Title: Sus scrofa RRP1B, Ribosomal RNA processing 1B

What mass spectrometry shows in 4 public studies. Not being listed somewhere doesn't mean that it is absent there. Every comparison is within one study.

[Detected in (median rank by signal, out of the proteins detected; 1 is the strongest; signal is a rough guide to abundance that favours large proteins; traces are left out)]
granulosa cells; rank 1500 of 4300 (1 study)
duodenum; rank 2100 of 3500 (1 study)
anterior pituitary cells; rank 3300 of 6400 (1 study)
pancreatic ductal organoids; rank 4200 of 8300 (1 study)